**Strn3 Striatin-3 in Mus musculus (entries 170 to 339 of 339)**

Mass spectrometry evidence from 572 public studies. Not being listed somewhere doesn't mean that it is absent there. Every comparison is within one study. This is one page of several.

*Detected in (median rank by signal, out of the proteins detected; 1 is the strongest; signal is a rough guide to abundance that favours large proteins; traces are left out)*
  round spermatids [no. 2600 of 7000 (1 study)]
  brain endothelial cells [no. 2100 of 4300 (5 studies, 1700 to 3000)]
  heart infarct border zone [no. 1700 of 2900 (1 study)]
  intestinal crypts [no. 1900 of 3800 (2 studies, 1800 to 2100)]
  brown adipose tissue [no. 2300 of 5300 (6 studies, 2000 to 2800)]
  MH22a cells [no. 2500 of 6300 (1 study)]
  activated CD4+ T cells [no. 2200 of 4600 (2 studies, 1700 to 2700)]
  pancreatic epithelial cells [no. 2400 of 5400 (1 study)]
  BMA3.1A7 cells [no. 2400 of 5500 (1 study)]
  Hoxb8-derived macrophages [no. 2300 of 5100 (2 studies, 2100 to 2500)]
  mixed forebrain culture [no. 1900 of 3300 (1 study)]
  BV-2 cells [no. 2600 of 6200 (3 studies, 2100 to 2600)]
  forebrain excitatory neurons [no. 2200 of 4700 (1 study)]
  Paneth cells (Mus musculus with Salmonella enterica) [no. 2200 of 4600 (1 study)]
  Paneth cells [no. 2200 of 4600 (1 study)]
  blood myeloid cells [no. 2600 of 6000 (1 study)]
  Hoxb8 progenitor cells [no. 2300 of 4800 (1 study)]
  Th2 cells [no. 2800 of 7200 (2 studies, 2700 to 3000)]
  naive CD8+ T cells [no. 2300 of 4700 (2 studies, 2000 to 2600)]
  jejunum [no. 2900 of 7600 (2 studies, 2200 to 3700)]
  preosteoclasts [no. 2500 of 5600 (1 study)]
  midbrain [no. 2400 of 5100 (1 study)]
  colon [no. 3200 of 8800 (3 studies, 2900 to 3500)]
  IMG microglial cells [no. 3000 of 7700 (2 studies, 2400 to 3600)]
  colon epithelial cells [no. 2800 of 6800 (3 studies, 1200 to 3000)]
  forearm bone [no. 2700 of 6400 (1 study)]
  fetal liver HSPCs [no. 2100 of 3800 (1 study)]
  neural stem cells [no. 2200 of 4000 (3 studies, 1800 to 2400)]
  hippocampal CA pyramidal cell layer [no. 2100 of 3800 (1 study)]
  microglia [no. 2800 of 6300 (7 studies, 960 to 3500)]
  blastocyst [no. 2300 of 4400 (3 studies, 2000 to 2600)]
  B cells [no. 2900 of 6800 (2 studies, 2500 to 3200)]
  RAW264.7 cells [no. 2500 of 5300 (3 studies, 2400 to 2900)]
  femur [no. 2800 of 6200 (1 study)]
  Hoxb8-derived neutrophils [no. 2200 of 3900 (1 study)]
  pelvis [no. 2700 of 6100 (1 study)]
  embryonic stem cells [no. 2500 of 5000 (23 studies, middle half 1700 to 2900)]
  intestinal epithelial cells [no. 3000 of 7300 (1 study)]
  kidney [no. 2700 of 5800 (17 studies, middle half 2200 to 3000)]
  proximal colon [no. 2800 of 5900 (1 study)]
  forepaw [no. 2100 of 3500 (1 study)]
  distal colon [no. 2800 of 6000 (1 study)]
  liver-recruited macrophages [no. 2500 of 4600 (1 study)]
  macrophages [no. 2700 of 5500 (2 studies, 2600 to 2900)]
  paw skin [no. 3100 of 6900 (2 studies, 3000 to 3200)]
  immortalized bone marrow-derived macrophages [no. 2700 of 5100 (3 studies, 1500 to 3000)]
  CD4+ T cells [no. 3100 of 7100 (7 studies, 1800 to 4000)]
  hepatocytes [no. 3100 of 7100 (2 studies, 3000 to 3300)]
  cytotoxic T cells [no. 3100 of 6700 (4 studies, 2600 to 3400)]
  dentate gyrus granule cell layer [no. 2300 of 3700 (1 study)]
  J774A.1 cells [no. 2900 of 5900 (1 study)]
  spinal cord [no. 2200 of 3400 (4 studies, 1600 to 2800)]
  oocytes [no. 2400 of 3800 (2 studies, 2300 to 2400)]
  morula [no. 2500 of 4300 (2 studies, 2100 to 3000)]
  lymph node T cells [no. 3300 of 7000 (1 study)]
  CGR8 cells [no. 3000 of 6000 (1 study)]
  head [no. 3000 of 5800 (1 study)]
  cecum [no. 2500 of 4200 (1 study)]
  MEF cells [no. 2800 of 5100 (1 study)]
  ileum [no. 3100 of 6100 (1 study)]
  lung tumor [no. 2800 of 5000 (2 studies, 2200 to 3500)]
  gonadal white adipocytes [no. 3500 of 7600 (1 study)]
  hematopoietic progenitor cells [no. 3300 of 6600 (1 study)]
  liver [no. 3100 of 5900 (42 studies, middle half 2500 to 3500)]
  adipose tissue [no. 3300 of 6500 (1 study)]
  Pfa1 cells [no. 2600 of 4100 (1 study)]
  MIN6 cells [no. 3100 of 5600 (2 studies, 1100 to 5100)]
  spermatogonia [no. 3500 of 7300 (1 study)]
  AML12 cells [no. 2600 of 4100 (3 studies, 2100 to 3100)]
  gastruloids [no. 2900 of 5000 (1 study)]
  activated B cells [no. 3700 of 7800 (2 studies, 3500 to 3900)]
  small intestine [no. 3200 of 6000 (2 studies, 3100 to 3400)]
  subcutaneous white adipose tissue [no. 3300 of 6100 (3 studies, 2600 to 3800)]
  mast cells [no. 3400 of 6600 (1 study)]
  embryo [no. 3200 of 5700 (1 study)]
  blood basophils [no. 2600 of 3700 (1 study)]
  alveolar macrophages [no. 2700 of 4000 (1 study)]
  large intestine [no. 3700 of 7300 (1 study)]
  small intestine epithelium [no. 3000 of 4900 (1 study)]
  circle of Willis [no. 2700 of 4000 (1 study)]
  naive CD4+ T cells [no. 3000 of 4500 (1 study)]
  cortical GFP-negative cells [no. 3000 of 4700 (1 study)]
  preMegE bone marrow progenitors [no. 2900 of 4200 (1 study)]
  gonadal adipose tissue [no. 3600 of 6400 (1 study)]
  preCFU-E bone marrow progenitors [no. 3100 of 4400 (1 study)]
  colon epithelium (Mus musculus with Citrobacter rodentium) [no. 3800 of 6300 (1 study)]
  E0771 cells [no. 3700 of 6000 (1 study)]
  immortalized macrophages [no. 3400 of 4900 (1 study)]
  Th17 cells [no. 4000 of 6000 (1 study)]
  γδT17 cells [no. 4200 of 6100 (1 study)]

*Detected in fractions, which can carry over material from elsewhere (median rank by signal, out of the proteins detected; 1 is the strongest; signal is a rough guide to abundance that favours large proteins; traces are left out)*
  lung, nuclear extract [no. 780 of 7400 (1 study)]
  striatum synaptosomes, synaptosomes [no. 480 of 2500 (1 study)]
  embryonic fibroblasts, membranes [no. 860 of 3700 (1 study)]
  retina photoreceptor segments, photoreceptor segments [no. 840 of 3000 (1 study)]
  C2C12 cells, cytoplasm [no. 1300 of 6900 (1 study)]
  hippocampus, cytosol [no. 1500 of 7800 (1 study)]
  kidney, nuclear extract [no. 1400 of 7200 (1 study)]
  heart, membranes [no. 1200 of 4900 (1 study)]
  heart left ventricle, soluble fraction [no. 1000 of 3800 (1 study)]
  pancreas, soluble fraction [no. 1100 of 4000 (1 study)]
  hippocampus, synaptosomes [no. 1500 of 6600 (2 studies, 1300 to 1700)]
  cerebral cortex, synaptoneurosomes [no. 1700 of 8600 (1 study)]
  cerebral cortex, synaptosomes [no. 1700 of 8100 (1 study)]
  bone marrow, membranes [no. 1800 of 8900 (1 study)]
  gastrocnemius muscle, soluble fraction [no. 1300 of 4300 (1 study)]
  cerebral cortex, cytosol [no. 1900 of 8200 (1 study)]
  small intestinal epithelial cells, membranes [no. 1700 of 6400 (1 study)]
  embryonic stem cells, nucleus [no. 1900 of 6700 (1 study)]
  liver, nuclear extract [no. 1900 of 6500 (1 study)]
  striatum, synaptosomes [no. 2200 of 7800 (1 study)]

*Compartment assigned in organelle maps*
  cytosol [RAW264.7 cells]

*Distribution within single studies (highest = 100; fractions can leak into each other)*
  brain 100, kidney 48, liver 38
  blastocyst 100, morula 65, 8-cell embryo 56, late 1-cell embryo 47, down to late 2-cell embryo 38
  cultured microglia 100, BV-2 cells 74, microglia 42
  heart 100, skeletal muscle 97, brain 78, kidney 57, down to bone marrow 31
  dorsal spinal cord 100, dorsal root ganglion 73, sciatic nerve 61, paw skin 48
  fractions of neural stem cells: cytosol 100, whole 66, nucleus 33
  fractions of 4T1 cells: small extracellular vesicles 100, large extracellular vesicles 92, 2800 g pellet 80, blebbisomes 42, down to motile vesicles 35

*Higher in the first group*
  EpCAM+ colonic epithelial cells sorted from distal colon of C57BL/6 mice | CRM12 C. rodentium-attached cells (6 dpi) vs uninfected | 1.3x (n=3)
  EpCAM+ colonic epithelial cells sorted from distal colon of C57BL/6 mice | C. rodentium-attached vs non-attached cells, CRM12 infection at 6 dpi | 1.3x (n=3)
  mouse E14Tg2a embryonic stem cells | epiblast-like stem cells (72 h) vs 2iL ground state | 1.6x (n=3)
  mouse E14Tg2a embryonic stem cells | 2iL to serum/LIF for 1 day vs 2iL | 1.9x (n=3)
  mouse E14Tg2a embryonic stem cells | 2iL to serum/LIF for 3 days vs 2iL | 1.8x (n=3)
  cytoplasmic fraction of livers from 3-month-old C57BL/6 mice | hepatocyte-specific Atg7 knockout vs control | 2.4x
  oocyte-like cells (mini-oocytes) induced in culture from mouse embryonic stem cells vs fully grown oocytes collected from ovaries of mice | 8F mini-oocytes (day 21) vs in vivo fully grown oocytes | 1.6x (n=3)
  oocytes isolated from mouse ovaries | postnatal day 5 vs day 2 | 3.1x (n=6)
  primary myoblasts isolated from mouse gastrocnemius muscle and expanded in culture | ERK inhibitor (24 h) vs DMSO | 1.7x (n=3)
  sorted blood reticulocytes of mice | Ube2h conditional knockout vs wild type | 1.7x (n=3)
  sorted blood reticulocytes of mice | Ube2h conditional knockout (Vav1-Cre) vs wild type | 1.6x (n=3)
  sorted blood reticulocytes of mice | Maea conditional knockout (Vav1-Cre) vs wild type | 1.6x (n=2)

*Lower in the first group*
  primary B cells from mouse lymph nodes, activated in culture | LPS + IL-4 stimulation vs naive | 1.8x (n=3)
  B cells purified from lymph nodes of adult C57BL/6 mice | anti-IgM + IL-4 (40 h) vs naive | 1.7x (n=3)
  CD8+ T cells from wild-type mice | CD3/CD28 stimulation for 48 h vs not stimulated, Foxk1 knockout | 1.8x (n=4)
  mouse embryonic fibroblasts and early iPSC colonies during reprogramming with Yamanaka factors | CYLD-deficient vs wild-type, day 4 of reprogramming | 1.5x (n=3)
  mouse embryonic fibroblasts and early iPSC colonies during reprogramming with Yamanaka factors | day 3 vs day 0 of reprogramming, CYLD-deficient | 1.5x (n=3)
  intestinal epithelial cells isolated from the colon of mice | wild-type Citrobacter rodentium infection vs uninfected | 1.3x (n=2)
  oocytes isolated from mouse ovaries | postnatal day 15 vs day 10 | 2x (n=6)
  right ventricle of mice | Pkp2 conditional knockout vs control | 1.3x (n=5)
  superior mesenteric artery of 14-week-old mice | smooth muscle-specific LRP1 knockout vs wild type | 1.5x (n=4)

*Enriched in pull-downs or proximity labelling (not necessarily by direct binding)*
  streptavidin pull-downs from brainstem of adult mice | TH-Cre;Rosa26-TurboID biotinylated-protein pull-down vs wild-type without TurboID | 2.2x (n=3)
  pull-downs with recombinant human FLNc domains from lysates of differentiated mouse C2 myotubes | FLNc d18-21 pull-down vs FLNc d1-3 pull-down | quantified only in FLNc d18-21 bait (n=5)
  anti-GR ChIP pull-downs from mouse embryonic fibroblasts | anti-GR pull-down vs IgG pull-down, in wild-type cells | quantified only in wild-type GR (n=3)
  anti-E2f4 and control IgG immunoprecipitates from mouse p19/Nras cells | E2f4 antibody pull-down vs control IgG pull-down, in Trim33 wild-type cells | quantified only in WT E2f4 IP (n=3)
  pull-downs with biotinylated peptides from sciatic nerve axoplasm of mice | R3 peptide pull-down vs A3 control peptide pull-down | quantified only in R3 peptide (n=3)
  pull-downs with biotinylated peptides from sciatic nerve axoplasm of mice | R4 peptide pull-down vs N4 control peptide pull-down | 8.2x (n=3)
  streptavidin pull-downs from sternocleidomastoid muscle of biotin-injected mice | neurofascin-155-TurboID proximity labelling vs no-TurboID control | quantified only in Nfasc-TurboID (n=2)

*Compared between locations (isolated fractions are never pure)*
  extracellular vesicles from mouse 4T1 breast cancer cells | MoVes vs small EVs | 2.6x lower (n=3)
  extracellular vesicles from mouse 4T1 breast cancer cells | MoVes vs large EVs | 3.1x lower (n=3)
  Mus musculus | isolated brain endothelial cells vs full brain tissue | 1.6x lower (n=4)
  Mus musculus synaptic membranes | cerebellum vs hippocampus, males | 1.7x higher (n=4)
  Mus musculus | cerebellum vs frontal cortex | 1.6x higher (n=8)
  Mus musculus | kidney vs brain | 2.1x lower (n=2)
  Mus musculus | kidney vs brain | 1.4x lower (n=2)
  Mus musculus nuclear extract | kidney vs liver, ZT4 | 1.6x higher (n=3)
  Mus musculus nuclear extract | kidney vs liver, ZT7 | 1.8x higher (n=3)
  Mus musculus nuclear extract | kidney vs liver, ZT10 | 1.7x higher (n=3)
  Mus musculus | abscess vs cortex, 4 days post infection | 3x higher (n=3)
  Mus musculus | liver vs brain | 2.7x lower (n=2)
  Mus musculus | liver vs brain | 1.7x lower (n=2)
  Mus musculus nuclear extract | lung vs liver, ZT7 | 3.4x higher (n=3)
  Mus musculus nuclear extract | lung vs liver, ZT10 | 3.5x higher (n=3)
  mouse neural stem cells | nucleus vs whole cell input | 2x lower (n=4)
  mouse neural stem cells | nucleus vs cytosol | 3x lower (n=4)
  Mus musculus | outer nuclear layer vs photoreceptor segments, in control mice | 5x lower (n=6)

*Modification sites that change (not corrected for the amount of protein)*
  S214 phosphorylation (Q9ERG2): cultured hippocampal neurons from mouse embryos (DIV21) | high KCl (56 mM, 5 min) vs low KCl (5.6 mM, 5 min) | 1.5x higher (n=4)
  S229 phosphorylation (Q9ERG2): mouse Ba/F3 pro-B cells expressing JAK2 | ruxolitinib and EPO vs EPO alone, wild-type JAK2 | 1.6x lower (n=4)
  S229 phosphorylation (Q9ERG2): mouse NMuMG mammary epithelial cells stably expressing the indicated construct | Fgfr2 lacking exon 18 overexpression vs GFP | 1.9x higher (n=4)
  S257 phosphorylation (Q9ERG2): mouse 3T3-L1 adipocytes differentiated in culture | dexamethasone vs untreated, both unstimulated | 1.5x lower (n=4)
  S257 phosphorylation (Q9ERG2): mouse Ba/F3 pro-B cells expressing JAK2 V617F | Ybx1 shRNA knockdown vs non-targeting shRNA | 1.8x lower (n=4)
  T150 phosphorylation (Q9ERG2): cultured hippocampal neurons from mouse embryos (DIV21) | high KCl (56 mM, 5 min) vs low KCl (5.6 mM, 5 min) | 1.8x higher (n=4)